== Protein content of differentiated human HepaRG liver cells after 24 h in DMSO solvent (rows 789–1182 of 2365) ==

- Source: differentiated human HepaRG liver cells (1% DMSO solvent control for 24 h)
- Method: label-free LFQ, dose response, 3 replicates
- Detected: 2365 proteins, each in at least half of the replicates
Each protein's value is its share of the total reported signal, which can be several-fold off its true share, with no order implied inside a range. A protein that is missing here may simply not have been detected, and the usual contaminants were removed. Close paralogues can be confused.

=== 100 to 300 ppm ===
- AARS1 (Alanine--tRNA ligase, cytoplasmic) [P49588]
- ABCC2 (ATP-binding cassette sub-family C member 2) [Q92887]
- ABCD3 (ATP-binding cassette sub-family D member 3) [P28288]
- ACAD8 (Isobutyryl-CoA dehydrogenase, mitochondrial) [Q9UKU7]
- ACOT9 (Acyl-coenzyme A thioesterase 9, mitochondrial) [Q9Y305]
- ACSL3 (Fatty acid CoA ligase Acsl3) [O95573]
- ACSS3 (Acyl-CoA synthetase short-chain family member 3, mitochondrial) [Q9H6R3]
- ACTR1A (Alpha-centractin) [P61163]
- ACTR2 (Actin-related protein 2) [P61160]
- ADH1C (Alcohol dehydrogenase 1C) [P00326]
- ADI1 (Acireductone dioxygenase) [Q9BV57]
- ADSL (Adenylosuccinate lyase) [P30566]
- AFG3L2 (Mitochondrial inner membrane m-AAA protease component AFG3L2) [Q9Y4W6]
- AGT (Angiotensinogen) [P01019]
- AHCYL1 (S-adenosylhomocysteine hydrolase-like protein 1) [O43865]
- AIMP1 (Aminoacyl tRNA synthase complex-interacting multifunctional protein 1) [Q12904]
- ALDOC (Fructose-bisphosphate aldolase C) [P09972]
- ALYREF (THO complex subunit 4) [Q86V81]
- ANXA11 (Annexin A11) [P50995]
- AP1B1 (AP-1 complex subunit beta-1) [Q10567]
- AP2A1 (AP-2 complex subunit alpha-1) [O95782]
- APEH (Acylamino-acid-releasing enzyme) [P13798]
- API5 (Apoptosis inhibitor 5) [Q9BZZ5]
- APOL2 (Apolipoprotein L2) [Q9BQE5]
- APOO (MICOS complex subunit MIC26) [Q9BUR5]
- APOOL (MICOS complex subunit MIC27) [Q6UXV4]
- ARCN1 (Coatomer subunit delta) [P48444]
- ARF5 (ADP-ribosylation factor 5) [P84085]
- ARG1 (Arginase-1) [P05089]
- ARHGAP1 (Rho GTPase-activating protein 1) [Q07960]
- ARL1 (ADP-ribosylation factor-like protein 1) [P40616]
- ARL8B (ADP-ribosylation factor-like protein 8B) [Q9NVJ2]
- ARMT1 (Damage-control phosphatase ARMT1) [Q9H993]
- ARPC1B (Actin-related protein 2/3 complex subunit 1B) [O15143]
- ARPC2 (Actin-related protein 2/3 complex subunit 2) [O15144]
- ARPC3 (Actin-related protein 2/3 complex subunit 3) [O15145]
- ARPC4 (Actin-related protein 2/3 complex subunit 4) [P59998]
- ARPC5 (Actin-related protein 2/3 complex subunit 5) [O15511]
- ASPH (Aspartyl/asparaginyl beta-hydroxylase) [Q12797]
- ATOX1 (Copper transport protein ATOX1) [O00244]
- ATP6V1A (V-type proton ATPase catalytic subunit A) [P38606]
- ATP6V1B2 (V-type proton ATPase subunit B, brain isoform) [P21281]
- ATP6V1E1 (V-type proton ATPase subunit E 1) [P36543]
- BANF1 (Barrier-to-autointegration factor) [O75531]
- BAX (Apoptosis regulator BAX) [Q07812]
- BCL2L1 (Bcl-2-like protein 1) [Q07817]
- BDH2 (Dehydrogenase/reductase SDR family member 6) [Q9BUT1]
- BLVRA (Biliverdin reductase A) [P53004]
- BTF3 (Transcription factor BTF3) [P20290]
- CAB39 (Calcium-binding protein 39) [Q9Y376]
- CALD1 (Caldesmon) [Q05682]
- CAMK2D (Calcium/calmodulin-dependent protein kinase type II subunit delta) [Q13557]
- CAPZA1 (F-actin-capping protein subunit alpha-1) [P52907]
- CARS2 (Probable cysteine--tRNA ligase, mitochondrial) [Q9HA77]
- CBR4 (3-oxoacyl-[acyl-carrier-protein] reductase) [Q8N4T8]
- CBS (Cystathionine beta-synthase) [P35520]
- CBX3 (Chromobox protein homolog 3) [Q13185]
- CD99 (CD99 antigen) [P14209]
- CDC37 (Hsp90 co-chaperone Cdc37) [Q16543]
- CDV3 (Protein CDV3 homolog) [Q9UKY7]
- CERS2 (Ceramide synthase 2) [Q96G23]
- CFL2 (Cofilin-2) [Q9Y281]
- CHCHD2/CHCHD2P9 (Coiled-coil-helix-coiled-coil-helix domain-containing protein 2) [Q9Y6H1]
- CHCHD3 (MICOS complex subunit MIC19) [Q9NX63]
- CIRBP (Cold-inducible RNA-binding protein) [Q14011]
- CKAP4 (Cytoskeleton-associated protein 4) [Q07065]
- CLIC4 (Chloride intracellular channel protein 4) [Q9Y696]
- CLTA (Clathrin light chain A) [P09496]
- CLU (Clusterin) [P10909]
- CLUH (Clustered mitochondria protein homolog) [O75153]
- CMC1 (COX assembly mitochondrial protein homolog) [Q7Z7K0]
- CNPY2 (Protein canopy homolog 2) [Q9Y2B0]
- COA3 (Cytochrome c oxidase assembly factor 3 homolog, mitochondrial) [Q9Y2R0]
- COASY (Bifunctional coenzyme A synthase) [Q13057]
- COMT (Catechol O-methyltransferase) [P21964]
- COPA (Coatomer subunit alpha) [P53621]
- COPB2 (Coatomer subunit beta') [P35606]
- COPE (Coatomer subunit epsilon) [O14579]
- COPS2 (COP9 signalosome complex subunit 2) [P61201]
- COQ9 (Ubiquinone biosynthesis protein COQ9, mitochondrial) [O75208]
- CPNE3 (Copine-3) [O75131]
- CPPED1 (Serine/threonine-protein phosphatase CPPED1) [Q9BRF8]
- CPT1A (Carnitine O-palmitoyltransferase 1, liver isoform) [P50416]
- CRIP2 (Cysteine-rich protein 2) [P52943]
- CRYL1 (Lambda-crystallin homolog) [Q9Y2S2]
- CTNNA1 (Catenin alpha-1) [P35221]
- CTNND1 (Catenin delta-1) [O60716]
- CTSC (Dipeptidyl peptidase 1) [P53634]
- CTSL (Procathepsin L) [P07711]
- CUTA (Protein CutA) [O60888]
- CYP2E1 (Cytochrome P450 2E1) [P05181]
- DARS1 (Aspartate--tRNA ligase, cytoplasmic) [P14868]
- DARS2 (Aspartate--tRNA ligase, mitochondrial) [Q6PI48]
- DAZAP1 (DAZ-associated protein 1) [Q96EP5]
- DCTN2 (Dynactin subunit 2) [Q13561]
- DDB1 (DNA damage-binding protein 1) [Q16531]
- DDX1 (ATP-dependent RNA helicase DDX1) [Q92499]
- DDX17 (Probable ATP-dependent RNA helicase DDX17) [Q92841]
- DGLUCY (D-glutamate cyclase, mitochondrial) [Q7Z3D6]
- DHTKD1 (2-oxoadipate dehydrogenase complex component E1) [Q96HY7]
- DIAPH1 (Protein diaphanous homolog 1) [O60610]
- DNAJA1 (DnaJ homolog subfamily A member 1) [P31689]
- DNAJA2 (DnaJ homolog subfamily A member 2) [O60884]
- DNAJB11 (DnaJ homolog subfamily B member 11) [Q9UBS4]
- DNPEP (Aspartyl aminopeptidase) [Q9ULA0]
- DPP3 (Dipeptidyl peptidase 3) [Q9NY33]
- ECHDC1 (Ethylmalonyl-CoA decarboxylase) [Q9NTX5]
- ECHDC2 (Enoyl-CoA hydratase domain-containing protein 2, mitochondrial) [Q86YB7]
- EDF1 (Endothelial differentiation-related factor 1) [O60869]
- EIF1 (Eukaryotic translation initiation factor 1) [P41567]
- EIF2S1 (Eukaryotic translation initiation factor 2 subunit 1) [P05198]
- EIF2S2 (Eukaryotic translation initiation factor 2 subunit 2) [P20042]
- EIF2S3/EIF2S3B (Eukaryotic translation initiation factor 2 subunit 3) [P41091]
- EIF3A (Eukaryotic translation initiation factor 3 subunit A) [Q14152]
- EIF3B (Eukaryotic translation initiation factor 3 subunit B) [P55884]
- EIF3D (Eukaryotic translation initiation factor 3 subunit D) [O15371]
- EIF3I (Eukaryotic translation initiation factor 3 subunit I) [Q13347]
- EIF4B (Eukaryotic translation initiation factor 4B) [P23588]
- EIF4G1 (Eukaryotic translation initiation factor 4 gamma 1) [Q04637]
- EIF5 (Eukaryotic translation initiation factor 5) [P55010]
- ELOB (Elongin-B) [Q15370]
- ELOC (Elongin-C) [Q15369]
- EPRS1 (Bifunctional glutamate/proline--tRNA ligase) [P07814]
- ERH (Enhancer of rudimentary homolog) [P84090]
- ERO1A (ERO1-like protein alpha) [Q96HE7]
- ERP44 (Endoplasmic reticulum resident protein 44) [Q9BS26]
- ESYT1 (Extended synaptotagmin-1) [Q9BSJ8]
- EWSR1 (RNA-binding protein EWS) [Q01844]
- EZHIP (EZH inhibitory protein) [Q86X51]
- EZR (Ezrin) [P15311]
- FAHD2A/FAHD2B (Oxaloacetate tautomerase FAHD2A, mitochondrial) [Q96GK7]
- FDXR (NADPH:adrenodoxin oxidoreductase, mitochondrial) [P22570]
- FKBP4 (Peptidyl-prolyl cis-trans isomerase FKBP4) [Q02790]
- FUBP1 (Far upstream element-binding protein 1) [Q96AE4]
- FUCA1 (Tissue alpha-L-fucosidase) [P04066]
- FUS (RNA-binding protein FUS) [P35637]
- G3BP1 (Ras GTPase-activating protein-binding protein 1) [Q13283]
- GALE (UDP-glucose 4-epimerase) [Q14376]
- GALK1 (Galactokinase) [P51570]
- GALM (Galactose mutarotase) [Q96C23]
- GARS1 (Glycine--tRNA ligase) [P41250]
- GART (Trifunctional purine biosynthetic protein adenosine-3) [P22102]
- GCLM (Glutamate--cysteine ligase regulatory subunit) [P48507]
- GCN1 (Stalled ribosome sensor GCN1) [Q92616]
- GET3 (ATPase GET3) [O43681]
- GFPT1 (Glutamine--fructose-6-phosphate aminotransferase [isomerizing] 1) [Q06210]
- GGCT (Gamma-glutamylcyclotransferase) [O75223]
- GGH (Gamma-glutamyl hydrolase) [Q92820]
- GLB1 (Beta-galactosidase) [P16278]
- GLOD4 (Glyoxalase domain-containing protein 4) [Q9HC38]
- GLRX5 (Glutaredoxin-related protein 5, mitochondrial) [Q86SX6]
- GNAS (Guanine nucleotide-binding protein G(s) subunit alpha isoforms short) [P63092]
- GNMT (Glycine N-methyltransferase) [Q14749]
- GNPAT (Dihydroxyacetone phosphate acyltransferase) [O15228]
- GOLGB1 (Golgin subfamily B member 1) [Q14789]
- GRPEL1 (GrpE protein homolog 1, mitochondrial) [Q9HAV7]
- GSPT1 (Eukaryotic peptide chain release factor GTP-binding subunit ERF3A) [P15170]
- GSTT2B/GSTT2 (Glutathione S-transferase theta-2B) [P0CG30]
- GYS1 (Glycogen [starch] synthase, muscle) [P13807]
- H4C1 (Histone H4) [P62805]
- H6PD (GDH/6PGL endoplasmic bifunctional protein) [O95479]
- HACD3 (Very-long-chain (3R)-3-hydroxyacyl-CoA dehydratase 3) [Q9P035]
- HAGH (Hydroxyacylglutathione hydrolase, mitochondrial) [Q16775]
- HARS1 (Histidine--tRNA ligase, cytoplasmic) [P12081]
- HDDC3 (Guanosine-3',5'-bis(diphosphate) 3'-pyrophosphohydrolase MESH1) [Q8N4P3]
- HDHD3 (Haloacid dehalogenase-like hydrolase domain-containing protein 3) [Q9BSH5]
- HDLBP (Vigilin) [Q00341]
- HEXA (Beta-hexosaminidase subunit alpha) [P06865]
- HKDC1 (Hexokinase HKDC1) [Q2TB90]
- HLA-C (HLA class I histocompatibility antigen, C alpha chain) [P10321]
- HNRNPA0 (Heterogeneous nuclear ribonucleoprotein A0) [Q13151]
- HNRNPA3 (Heterogeneous nuclear ribonucleoprotein A3) [P51991]
- HNRNPF (Heterogeneous nuclear ribonucleoprotein F) [P52597]
- HNRNPM (Heterogeneous nuclear ribonucleoprotein M) [P52272]
- HPCAL1/HPCA (Hippocalcin-like protein 1) [P37235]
- HSD11B1 (11-beta-hydroxysteroid dehydrogenase 1) [P28845]
- HSD17B11 (Estradiol 17-beta-dehydrogenase 11) [Q8NBQ5]
- HSDL2 (Hydroxysteroid dehydrogenase-like protein 2) [Q6YN16]
- IAH1 (Isoamyl acetate-hydrolyzing esterase 1 homolog) [Q2TAA2]
- IARS1 (Isoleucine--tRNA ligase, cytoplasmic) [P41252]
- IARS2 (Isoleucine--tRNA ligase, mitochondrial) [Q9NSE4]
- IDH3B (Isocitrate dehydrogenase [NAD] subunit beta, mitochondrial) [O43837]
- IDH3G (Isocitrate dehydrogenase [NAD] subunit gamma, mitochondrial) [P51553]
- IL18 (Interleukin-18) [Q14116]
- IMPA1 (Inositol monophosphatase 1) [P29218]
- IMPDH2 (Inosine-5'-monophosphate dehydrogenase 2) [P12268]
- INF2 (Inverted formin-2) [Q27J81]
- ISOC1 (Isochorismatase domain-containing protein 1) [Q96CN7]
- ITGA3 (Integrin alpha-3) [P26006]
- KARS1 (Lysine--tRNA ligase) [Q15046]
- KGD4 (Alpha-ketoglutarate dehydrogenase component 4) [P82909]
- KHSRP (Far upstream element-binding protein 2) [Q92945]
- KPNA3 (Importin subunit alpha-4) [O00505]
- KTN1 (Kinectin) [Q86UP2]
- L2HGDH (L-2-hydroxyglutarate dehydrogenase, mitochondrial) [Q9H9P8]
- LACTB2 (Endoribonuclease LACTB2) [Q53H82]
- LAMP1 (Lysosome-associated membrane glycoprotein 1) [P11279]
- LDHD (Probable D-lactate dehydrogenase, mitochondrial) [Q86WU2]
- LETM1 (Mitochondrial proton/calcium exchanger protein) [O95202]
- LGALS1 (Galectin-1) [P09382]
- LSM8 (U6 snRNA-associated Sm-like protein LSm8) [O95777]
- LYPLA1 (Acyl-protein thioesterase 1) [O75608]
- MANF (Mesencephalic astrocyte-derived neurotrophic factor) [P55145]
- MAP2 (Microtubule-associated protein 2) [P11137]
- MAP2K1 (Dual specificity mitogen-activated protein kinase kinase 1) [Q02750]
- MAP4 (Microtubule-associated protein 4) [P27816]
- MAPK1 (Mitogen-activated protein kinase 1) [P28482]
- MARS2 (Methionine--tRNA ligase, mitochondrial) [Q96GW9]
- MCEE (Methylmalonyl-CoA epimerase, mitochondrial) [Q96PE7]
- ME2 (NAD-dependent malic enzyme, mitochondrial) [P23368]
- MICOS13 (MICOS complex subunit MIC13) [Q5XKP0]
- MIX23 (Protein MIX23) [Q4VC31]
- MLEC (Malectin) [Q14165]
- MPDU1 (Mannose-P-dolichol utilization defect 1 protein) [O75352]
- MT-ATP8 (ATP synthase F(0) complex subunit 8) [P03928]
- MT-ND4 (NADH-ubiquinone oxidoreductase chain 4) [P03905]
- MTAP (S-methyl-5'-thioadenosine phosphorylase) [Q13126]
- MTARC2 (Mitochondrial amidoxime reducing component 2) [Q969Z3]
- MTCH1 (Mitochondrial carrier homolog 1) [Q9NZJ7]
- MTX2 (Metaxin-2) [O75431]
- MVP (Major vault protein) [Q14764]
- NAPA (Alpha-soluble NSF attachment protein) [P54920]
- NAPRT (Nicotinate phosphoribosyltransferase) [Q6XQN6]
- NDRG1 (Protein NDRG1) [Q92597]
- NDUFA13 (NADH dehydrogenase [ubiquinone] 1 alpha subcomplex subunit 13) [Q9P0J0]
- NDUFA6 (NADH dehydrogenase [ubiquinone] 1 alpha subcomplex subunit 6) [P56556]
- NDUFA9 (NADH dehydrogenase [ubiquinone] 1 alpha subcomplex subunit 9, mitochondrial) [Q16795]
- NDUFB4 (NADH dehydrogenase [ubiquinone] 1 beta subcomplex subunit 4) [O95168]
- NDUFB7 (NADH dehydrogenase [ubiquinone] 1 beta subcomplex subunit 7) [P17568]
- NDUFB8 (NADH dehydrogenase [ubiquinone] 1 beta subcomplex subunit 8, mitochondrial) [O95169]
- NDUFB9 (NADH dehydrogenase [ubiquinone] 1 beta subcomplex subunit 9) [Q9Y6M9]
- NDUFC2/NDUFC2-KCTD14 (NADH dehydrogenase [ubiquinone] 1 subunit C2) [O95298]
- NDUFS2 (NADH dehydrogenase [ubiquinone] iron-sulfur protein 2, mitochondrial) [O75306]
- NDUFS3 (NADH dehydrogenase [ubiquinone] iron-sulfur protein 3, mitochondrial) [O75489]
- NDUFS4 (NADH dehydrogenase [ubiquinone] iron-sulfur protein 4, mitochondrial) [O43181]
- NDUFS5 (NADH dehydrogenase [ubiquinone] iron-sulfur protein 5) [O43920]
- NDUFS6 (NADH dehydrogenase [ubiquinone] iron-sulfur protein 6, mitochondrial) [O75380]
- NDUFS7 (NADH dehydrogenase [ubiquinone] iron-sulfur protein 7, mitochondrial) [O75251]
- NDUFV1 (NADH dehydrogenase [ubiquinone] flavoprotein 1, mitochondrial) [P49821]
- NDUFV2 (NADH dehydrogenase [ubiquinone] flavoprotein 2, mitochondrial) [P19404]
- NEDD8 (Ubiquitin-like protein NEDD8) [Q15843]
- NIPSNAP2 (Protein NipSnap homolog 2) [O75323]
- NPEPPS (Puromycin-sensitive aminopeptidase) [P55786]
- NSDHL (Sterol-4-alpha-carboxylate 3-dehydrogenase, decarboxylating) [Q15738]
- NT5DC1 (5'-nucleotidase domain-containing protein 1) [Q5TFE4]
- NUCB1 (Nucleobindin-1) [Q02818]
- NUDC (Nuclear migration protein nudC) [Q9Y266]
- OCIAD2 (OCIA domain-containing protein 2) [Q56VL3]
- OPA1 (Dynamin-like GTPase OPA1, mitochondrial) [O60313]
- OTUB1 (Ubiquitin thioesterase OTUB1) [Q96FW1]
- PABPC4 (Polyadenylate-binding protein 4) [Q13310]
- PAPSS2 (Bifunctional 3'-phosphoadenosine 5'-phosphosulfate synthase 2) [O95340]
- PCMT1 (Protein-L-isoaspartate(D-aspartate) O-methyltransferase) [P22061]
- PCNA (Proliferating cell nuclear antigen) [P12004]
- PCYT2 (Ethanolamine-phosphate cytidylyltransferase) [Q99447]
- PDCD5 (Programmed cell death protein 5) [O14737]
- PDCD6 (Programmed cell death protein 6) [O75340]
- PDCD6IP (Programmed cell death 6-interacting protein) [Q8WUM4]
- PECR (Peroxisomal trans-2-enoyl-CoA reductase) [Q9BY49]
- PFKL (ATP-dependent 6-phosphofructokinase, liver type) [P17858]
- PFN2 (Profilin-2) [P35080]
- PGAM5 (Serine/threonine-protein phosphatase PGAM5, mitochondrial) [Q96HS1]
- PHPT1 (14 kDa phosphohistidine phosphatase) [Q9NRX4]
- PIN1 (Peptidyl-prolyl cis-trans isomerase NIMA-interacting 1) [Q13526]
- PIPOX (Peroxisomal sarcosine oxidase) [Q9P0Z9]
- PIR (Pirin) [O00625]
- PITRM1 (Presequence protease, mitochondrial) [Q5JRX3]
- PLPBP (Pyridoxal phosphate homeostasis protein) [O94903]
- PLS3 (Plastin-3) [P13797]
- PMPCA (Mitochondrial-processing peptidase subunit alpha) [Q10713]
- PMVK (Phosphomevalonate kinase) [Q15126]
- PNPO (Pyridoxine-5'-phosphate oxidase) [Q9NVS9]
- PPP1CB (Serine/threonine-protein phosphatase PP1-beta catalytic subunit) [P62140]
- PPP1R7 (Protein phosphatase 1 regulatory subunit 7) [Q15435]
- PPP5C (Serine/threonine-protein phosphatase 5) [P53041]
- PRCP (Lysosomal Pro-X carboxypeptidase) [P42785]
- PRKACA (cAMP-dependent protein kinase catalytic subunit alpha) [P17612]
- PROCR (Endothelial protein C receptor) [Q9UNN8]
- PRPS2 (Ribose-phosphate pyrophosphokinase 2) [P11908]
- PRXL2A (Peroxiredoxin-like 2A) [Q9BRX8]
- PSMB5 (Proteasome subunit beta type-5) [P28074]
- PSMB7 (Proteasome subunit beta type-7) [Q99436]
- PSMC1 (26S proteasome regulatory subunit 4) [P62191]
- PSMC4 (26S proteasome regulatory subunit 6B) [P43686]
- PSMC5 (26S proteasome regulatory subunit 8) [P62195]
- PSMC6 (26S proteasome regulatory subunit 10B) [P62333]
- PSMD1 (26S proteasome non-ATPase regulatory subunit 1) [Q99460]
- PSMD12 (26S proteasome non-ATPase regulatory subunit 12) [O00232]
- PSMD14 (26S proteasome non-ATPase regulatory subunit 14) [O00487]
- PSMD2 (26S proteasome non-ATPase regulatory subunit 2) [Q13200]
- PSMD3 (26S proteasome non-ATPase regulatory subunit 3) [O43242]
- PSMD6 (26S proteasome non-ATPase regulatory subunit 6) [Q15008]
- PSMD7 (26S proteasome non-ATPase regulatory subunit 7) [P51665]
- PSMD8 (26S proteasome non-ATPase regulatory subunit 8) [P48556]
- PTGES2 (Prostaglandin E synthase 2) [Q9H7Z7]
- PTGR2 (Prostaglandin reductase 2) [Q8N8N7]
- PYGB (Glycogen phosphorylase, brain form) [P11216]
- RAB14 (Ras-related protein Rab-14) [P61106]
- RAB1B (Ras-related protein Rab-1B) [Q9H0U4]
- RALA/RALB (Ras-related protein Ral-A) [P11233]
- RARS1 (Arginine--tRNA ligase, cytoplasmic) [P54136]
- RDH11 (Retinol dehydrogenase 11) [Q8TC12]
- RDH5 (Retinol dehydrogenase 5) [Q92781]
- RER1 (Protein RER1) [O15258]
- RO60 (RNA-binding protein RO60) [P10155]
- RPL31 (Large ribosomal subunit protein eL31) [P62899]
- RPS29 (Small ribosomal subunit protein uS14) [P62273]
- RRAS2 (Ras-related protein R-Ras2) [P62070]
- RTCB (RNA-splicing ligase RtcB homolog) [Q9Y3I0]
- RTN3 (Reticulon-3) [O95197]
- RTRAF (RNA transcription, translation and transport factor protein) [Q9Y224]
- RUVBL1 (RuvB-like 1) [Q9Y265]
- S100A13 (Protein S100-A13) [Q99584]
- S100A16 (Protein S100-A16) [Q96FQ6]
- S100A8 (Protein S100-A8) [P05109]
- SAMM50 (Sorting and assembly machinery component 50 homolog) [Q9Y512]
- SAR1B (Small COPII coat GTPase SAR1B) [Q9Y6B6]
- SBDS (Ribosome maturation protein SBDS) [Q9Y3A5]
- SCO1 (Protein SCO1 homolog, mitochondrial) [O75880]
- SDF4 (45 kDa calcium-binding protein) [Q9BRK5]
- SDHD (Succinate dehydrogenase [ubiquinone] cytochrome b small subunit, mitochondrial) [O14521]
- SEC23A (Protein transport protein Sec23A) [Q15436]
- SEC31A (Protein transport protein Sec31A) [O94979]
- SEC61B (Protein transport protein Sec61 subunit beta) [P60468]
- SERPINB6 (Serpin B6) [P35237]
- SLC25A10 (Mitochondrial dicarboxylate carrier) [Q9UBX3]
- SLC39A14 (Metal cation symporter ZIP14) [Q15043]
- SLC39A7 (Zinc transporter SLC39A7) [Q92504]
- SLIRP (SRA stem-loop-interacting RNA-binding protein, mitochondrial) [Q9GZT3]
- SLX4IP (Protein SLX4IP) [Q5VYV7]
- SNRPB/SNRPN (Small nuclear ribonucleoprotein-associated proteins B and B') [P14678]
- SNRPC (U1 small nuclear ribonucleoprotein C) [P09234]
- SNRPD1 (Small nuclear ribonucleoprotein Sm D1) [P62314]
- SNRPD2 (Small nuclear ribonucleoprotein Sm D2) [P62316]
- SNRPE (Small nuclear ribonucleoprotein E) [P62304]
- SPCS2 (Signal peptidase complex subunit 2) [Q15005]
- SPRYD4 (SPRY domain-containing protein 4) [Q8WW59]
- SPTAN1 (Spectrin alpha chain, non-erythrocytic 1) [Q13813]
- SPTBN1 (Spectrin beta chain, non-erythrocytic 1) [Q01082]
- SRI (Sorcin) [P30626]
- SRPRB (Signal recognition particle receptor subunit beta) [Q9Y5M8]
- SRRT (Serrate RNA effector molecule homolog) [Q9BXP5]
- SRSF1 (Serine/arginine-rich splicing factor 1) [Q07955]
- SRSF7 (Serine/arginine-rich splicing factor 7) [Q16629]
- STARD10 (START domain-containing protein 10) [Q9Y365]
- STEAP3 (Metalloreductase STEAP3) [Q658P3]
- STOML2 (Stomatin-like protein 2, mitochondrial) [Q9UJZ1]
- STT3A (Dolichyl-diphosphooligosaccharide--protein glycosyltransferase subunit STT3A) [P46977]
- STT3B (Dolichyl-diphosphooligosaccharide--protein glycosyltransferase subunit STT3B) [Q8TCJ2]
- SUMF2 (Inactive C-alpha-formylglycine-generating enzyme 2) [Q8NBJ7]
- SYNCRIP (Heterogeneous nuclear ribonucleoprotein Q) [O60506]
- SYPL1 (Synaptophysin-like protein 1) [Q16563]
- TACO1 (Translational activator of cytochrome c oxidase 1) [Q9BSH4]
- TAPBP (Tapasin) [O15533]
- TARDBP (TAR DNA-binding protein 43) [Q13148]
- TARS1 (Threonine--tRNA ligase 1, cytoplasmic) [P26639]
- TBRG4 (FAST kinase domain-containing protein 4) [Q969Z0]
- TFG (Protein TFG) [Q92734]
- TIMM44 (Mitochondrial import inner membrane translocase subunit TIM44) [O43615]
- TM9SF3 (Transmembrane 9 superfamily member 3) [Q9HD45]
- TMED4 (Transmembrane emp24 domain-containing protein 4) [Q7Z7H5]
- TMED9 (Transmembrane emp24 domain-containing protein 9) [Q9BVK6]
- TMEM14C (Transmembrane protein 14C) [Q9P0S9]
- TMEM33 (Transmembrane protein 33) [P57088]
- TMX1 (Thioredoxin-related transmembrane protein 1) [Q9H3N1]
- TNPO1 (Transportin-1) [Q92973]
- TOMM22 (Mitochondrial import receptor subunit TOM22 homolog) [Q9NS69]
- TOMM40 (Mitochondrial import receptor subunit TOM40 homolog) [O96008]
- TOMM5 (Mitochondrial import receptor subunit TOM5 homolog) [Q8N4H5]
- TOMM7 (Mitochondrial import receptor subunit TOM7 homolog) [Q9P0U1]
- TPR (Nucleoprotein TPR) [P12270]
- TRAP1 (Heat shock protein 75 kDa, mitochondrial) [Q12931]
- TRIM23 (E3 ubiquitin-protein ligase TRIM23) [P36406]
- TRIM28 (Transcription intermediary factor 1-beta) [Q13263]
- TSN (Translin) [Q15631]
- TTLL12 (Tubulin--tyrosine ligase-like protein 12) [Q14166]
- TTN (Titin) [Q8WZ42]
- TXNL1 (Thioredoxin-like protein 1) [O43396]
- TXNRD2 (Thioredoxin reductase 2, mitochondrial) [Q9NNW7]
- TYMP (Thymidine phosphorylase) [P19971]
- U2AF2 (Splicing factor U2AF 65 kDa subunit) [P26368]
- UBE2V2 (Ubiquitin-conjugating enzyme E2 variant 2) [Q15819]
- UFL1 (E3 UFM1-protein ligase 1) [O94874]
- UGT2A3 (UDP-glucuronosyltransferase 2A3) [Q6UWM9]
- UQCR10 (Cytochrome b-c1 complex subunit 9) [Q9UDW1]
- USO1 (General vesicular transport factor p115) [O60763]
- USP14 (Ubiquitin carboxyl-terminal hydrolase 14) [P54578]
- VAMP3/VAMP2 (Vesicle-associated membrane protein 3) [Q15836]
- VAPB (Vesicle-associated membrane protein-associated protein B/C) [O95292]
- VKORC1 (Vitamin K epoxide reductase complex subunit 1) [Q9BQB6]
- VPS29 (Vacuolar protein sorting-associated protein 29) [Q9UBQ0]
- VPS35 (Vacuolar protein sorting-associated protein 35) [Q96QK1]
- WARS1 (Tryptophan--tRNA ligase, cytoplasmic) [P23381]
- YBX1 (Y-box-binding protein 1) [P67809]